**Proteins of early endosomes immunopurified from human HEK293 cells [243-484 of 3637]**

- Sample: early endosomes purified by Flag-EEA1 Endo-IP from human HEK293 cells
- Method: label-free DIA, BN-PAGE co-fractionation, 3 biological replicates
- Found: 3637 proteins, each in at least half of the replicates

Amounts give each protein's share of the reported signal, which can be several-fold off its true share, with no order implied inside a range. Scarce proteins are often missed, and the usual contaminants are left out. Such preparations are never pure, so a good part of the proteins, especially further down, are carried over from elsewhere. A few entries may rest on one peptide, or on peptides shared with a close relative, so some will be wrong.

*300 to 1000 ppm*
Gene	Protein
ABCB6	ATP-binding cassette sub-family B member 6
ACTA2/ACTG2	Actin, aortic smooth muscle
ADAM10	Disintegrin and metalloproteinase domain-containing protein 10
ADAM9	Disintegrin and metalloproteinase domain-containing protein 9
ADAMTS1	A disintegrin and metalloproteinase with thrombospondin motifs 1
ADGRE5	Adhesion G protein-coupled receptor E5
ALG2	Alpha-1,3/1,6-mannosyltransferase ALG2
ANKFY1	Rabankyrin-5
ANKH	Mineralization regulator ANKH
ANKRD27	Ankyrin repeat domain-containing protein 27
ANTXR1	Anthrax toxin receptor 1
ANXA5	Annexin A5
AP1AR	AP-1 complex-associated regulatory protein
AP1B1	AP-1 complex subunit beta-1
AP1G1	AP-1 complex subunit gamma-1
AP2A1	AP-2 complex subunit alpha-1
AP2A2	AP-2 complex subunit alpha-2
ARL13B	ADP-ribosylation factor-like protein 13B
ASAH1	Acid ceramidase
ASZ1	Ankyrin repeat, SAM and basic leucine zipper domain-containing protein 1
ATP11A	Phospholipid-transporting ATPase IH
ATP13A3	Polyamine-transporting ATPase 13A3
ATP1A4	Sodium/potassium-transporting ATPase subunit alpha-4
ATP2C1	Calcium-transporting ATPase type 2C member 1
ATP5F1A	ATP synthase F(1) complex subunit alpha, mitochondrial
ATP5F1B	ATP synthase F(1) complex subunit beta, mitochondrial
ATP6AP2	ATPase H+ transporting accessory protein 2
ATP6V1D	V-type proton ATPase subunit D
ATP6V1G1	V-type proton ATPase subunit G 1
ATP7B	Copper-transporting ATPase 2
ATP8A1	Phospholipid-transporting ATPase IA
ATRAID	All-trans retinoic acid-induced differentiation factor
BACE2	Beta-secretase 2
BORCS5	BLOC-1-related complex subunit 5
CACHD1	VWFA and cache domain-containing protein 1
CACNA2D1	Voltage-dependent calcium channel subunit alpha-2/delta-1
CAPZA2/CAPZA1	F-actin-capping protein subunit alpha-2
CAV1	Caveolin-1
CD109	CD109 antigen
CD164	Sialomucin core protein 24
CD44	CD44 antigen
CD46	Membrane cofactor protein
CD59	CD59 glycoprotein
CD81	CD81 antigen
CDC37L1	Hsp90 co-chaperone Cdc37-like 1
CDIP1	Cell death-inducing p53-target protein 1
CEMIP2	Cell surface hyaluronidase CEMIP2
CHMP6	Charged multivesicular body protein 6
CLDND1	Claudin domain-containing protein 1
CLN5	Bis(monoacylglycero)phosphate synthase CLN5
CMTM3	CKLF-like MARVEL transmembrane domain-containing protein 3
CMTM4	CKLF-like MARVEL transmembrane domain-containing protein 4
COLEC12	Collectin-12
CREBZF	CREB/ATF bZIP transcription factor
CTSA	Lysosomal protective protein
CYSTM1	Cysteine-rich and transmembrane domain-containing protein 1
DAG1	Dystroglycan 1
DENND11	DENN domain-containing protein 11
DNASE2	Deoxyribonuclease-2-alpha
DSG2	Desmoglein-2
DSP	Desmoplakin
EFNA5	Ephrin-A5
EPDR1	Mammalian ependymin-related protein 1
FYN	Tyrosine-protein kinase Fyn
GAA	Lysosomal alpha-glucosidase
GJA1	Gap junction alpha-1 protein
GLB1	Beta-galactosidase
GNA14/GNA11/GNAQ	Guanine nucleotide-binding protein subunit alpha-14
GNAI1	Guanine nucleotide-binding protein G(i) subunit alpha-1
GNAI2	Guanine nucleotide-binding protein G(i) subunit alpha-2
GPRC5B	G-protein coupled receptor family C group 5 member B
H2AC4/H2AC11/H2AX/…	Histone H2A type 1-B/E
H2BC12/H2BC5/H2BC4/…	Histone H2B type 1-K
H4C1	Histone H4
HGFAC	Hepatocyte growth factor activator serine protease
HLA-A/HLA-C	HLA class I histocompatibility antigen, A alpha chain
HLA-C	HLA class I histocompatibility antigen, C alpha chain
HLA-E	HLA class I histocompatibility antigen, alpha chain E
HSP90AB1	Heat shock protein HSP 90-beta
HSP90B1	Endoplasmin
HSPA13	Heat shock 70 kDa protein 13
HSPA5	Endoplasmic reticulum chaperone BiP
HSPA9	Stress-70 protein, mitochondrial
HSPE1	10 kDa heat shock protein, mitochondrial
HYCC2	Hyccin 2
ITFG1	T-cell immunomodulatory protein
ITGA5	Integrin alpha-5
ITGAV	Integrin alpha-V
ITGB6	Integrin beta-6
JUP	Junction plakoglobin
KCT2	Keratinocyte-associated transmembrane protein 2
KLHL13	Kelch-like protein 13
KLHL9	Kelch-like protein 9
LAMTOR3	Ragulator complex protein LAMTOR3
LDLR	Low-density lipoprotein receptor
LMBRD1	Lysosomal cobalamin transport escort protein LMBD1
LMBRD2	G-protein coupled receptor-associated protein LMBRD2
LRP11	Low-density lipoprotein receptor-related protein 11
LRP8	Low-density lipoprotein receptor-related protein 8
LRPPRC	Leucine-rich PPR motif-containing protein, mitochondrial
LY75/CD302	Lymphocyte antigen 75
MAN2B1	Lysosomal alpha-mannosidase
MAP1LC3B2/MAP1LC3B	Microtubule-associated protein 1 light chain 3 beta 2
MBLAC2	Acyl-coenzyme A thioesterase MBLAC2
MCAM	Cell surface glycoprotein MUC18
MCOLN1	Mucolipin-1
MDH2	Malate dehydrogenase, mitochondrial
MELTF	Melanotransferrin
MFSD1	Lysosomal dipeptide transporter MFSD1
MFSD11	UNC93-like protein MFSD11
MFSD4B	Sodium-dependent glucose transporter 1
MFSD8	Major facilitator superfamily domain-containing protein 8
MPZL1	Myelin protein zero-like protein 1
MRC2	C-type mannose receptor 2
MT-CO2	Cytochrome c oxidase subunit 2
MYADM	Myeloid-associated differentiation marker
NDRG2	Protein NDRG2
NECTIN2	Nectin-2
NEU1	Sialidase-1
NISCH	Nischarin
NPC1L1	NPC1-like intracellular cholesterol transporter 1
NPC2	NPC intracellular cholesterol transporter 2
NRAS	GTPase NRas
OCLN	Occludin
OSM	Oncostatin-M
PAM	Peptidyl-glycine alpha-amidating monooxygenase
PDIA3	Protein disulfide-isomerase A3
PI4K2B	Phosphatidylinositol 4-kinase type 2-beta
PIP4P1	Type 1 phosphatidylinositol 4,5-bisphosphate 4-phosphatase
PIP4P2	Type 2 phosphatidylinositol 4,5-bisphosphate 4-phosphatase
PLPP3	Phospholipid phosphatase 3
PLSCR1	Phospholipid scramblase 1
PLXNB2	Plexin-B2
PODXL2	Podocalyxin-like protein 2
PPT2	Lysosomal thioesterase PPT2
PRCP	Lysosomal Pro-X carboxypeptidase
PRMT5	Protein arginine N-methyltransferase 5
PSAP	Prosaposin
PTK7	Inactive tyrosine-protein kinase 7
PTPRF	Receptor-type tyrosine-protein phosphatase F
RAB11FIP1	Rab11 family-interacting protein 1
RAB12	Ras-related protein Rab-12
RAB1C/RAB1B	Putative Ras-related protein Rab-1C
RAB22A	Ras-related protein Rab-22A
RAB23	Ras-related protein Rab-23
RAB30	Ras-related protein Rab-30
RAB32	Ras-related protein Rab-32
RAB39A	Ras-related protein Rab-39A
RAB8B	Ras-related protein Rab-8B
RAB9B	Ras-related protein Rab-9B
RACK1	Small ribosomal subunit protein RACK1
RAP1B	Ras-related protein Rap-1b
RAP2B	Ras-related protein Rap-2b
RBM10	RNA-binding protein 10
RDH14	Retinol dehydrogenase 14
RHOG	Rho-related GTP-binding protein RhoG
RIN1	Ras and Rab interactor 1
RNASET2	Ribonuclease T2
RNF167	E3 ubiquitin-protein ligase RNF167
RPS18	Small ribosomal subunit protein uS13
RPS3	Small ribosomal subunit protein uS3
RRAS	Ras-related protein R-Ras
RTN4	Reticulon-4
SCAMP4	Secretory carrier-associated membrane protein 4
SCARB1	Scavenger receptor class B member 1
SCPEP1	Retinoid-inducible serine carboxypeptidase
SDC2	Syndecan-2
SDCBP	Syntenin-1
SEC23IP	SEC23-interacting protein
SF1	Splicing factor 1
SFXN1	Sideroflexin-1
SGCE	Epsilon-sarcoglycan
SGSH	N-sulphoglucosamine sulphohydrolase
SIDT2	SID1 transmembrane family member 2
SLC11A2	Natural resistance-associated macrophage protein 2
SLC12A4	Solute carrier family 12 member 4
SLC15A4	Solute carrier family 15 member 4
SLC17A5	Sialin
SLC19A1	Reduced folate transporter
SLC20A1	Sodium-dependent phosphate transporter 1
SLC20A2	Sodium-dependent phosphate transporter 2
SLC25A3	Solute carrier family 25 member 3
SLC2A13	Proton myo-inositol cotransporter
SLC30A1	Proton-coupled zinc antiporter SLC30A1
SLC30A4	Probable proton-coupled zinc antiporter SLC30A4
SLC35F2	Solute carrier family 35 member F2
SLC38A7	Sodium-coupled neutral amino acid transporter 7
SLC49A4	Solute carrier family 49 member 4
SLC4A2	Anion exchange protein 2
SLC7A2	Cationic amino acid transporter 2
SLC7A5	Large neutral amino acids transporter small subunit 1
SLC9A7	Sodium/hydrogen exchanger 7
SLIT2	Slit homolog 2 protein
SNAPIN	SNARE-associated protein Snapin
SNX15	Sorting nexin-15
SNX16	Sorting nexin-16
SNX2/SNX1	Sorting nexin-2
SNX27	Sorting nexin-27
SNX3	Sorting nexin-3
SNX30	Sorting nexin-30
SNX6	Sorting nexin-6
SNX7	Sorting nexin-7
SNX8	Sorting nexin-8
SORT1	Sortilin
SPRYD7	SPRY domain-containing protein 7
STAM2	Signal transducing adapter molecule 2
STARD3	StAR-related lipid transfer protein 3
STOML3	Stomatin-like protein 3
STUB1	E3 ubiquitin-protein ligase CHIP
STX3	Syntaxin-3
SUSD5	Sushi domain-containing protein 5
SYNGR3	Synaptogyrin-3
TGOLN2	Trans-Golgi network integral membrane protein 2
THBS1	Thrombospondin-1
TIMP1	Metalloproteinase inhibitor 1
TIMP3	Metalloproteinase inhibitor 3
TMEM127	Transmembrane protein 127
TMEM181	Transmembrane protein 181
TMEM192	Transmembrane protein 192
TMEM230	Transmembrane protein 230
TMEM248	Transmembrane protein 248
TMEM59	Transmembrane protein 59
TNFRSF10B	Tumor necrosis factor receptor superfamily member 10B
TPBG	Trophoblast glycoprotein
TRAP1	Heat shock protein 75 kDa, mitochondrial
TSLP	Thymic stromal lymphopoietin
TTYH3	Protein tweety homolog 3
TUFM	Elongation factor Tu, mitochondrial
UBB/UBC/RPS27A/…	Polyubiquitin-B
UBE3A	Ubiquitin-protein ligase E3A
UBL3	Ubiquitin-like protein 3
VAMP2	Vesicle-associated membrane protein 2
VAMP4	Vesicle-associated membrane protein 4
VAT1	Synaptic vesicle membrane protein VAT-1 homolog
VDAC2	Non-selective voltage-gated ion channel VDAC2
VPS26B	Vacuolar protein sorting-associated protein 26B
VPS29	Vacuolar protein sorting-associated protein 29
VSIG8	V-set and immunoglobulin domain-containing protein 8
VTI1A	Vesicle transport through interaction with t-SNAREs homolog 1A
WLS	Protein wntless homolog
ZDHHC20	Palmitoyltransferase ZDHHC20
ZFYVE9	Zinc finger FYVE domain-containing protein 9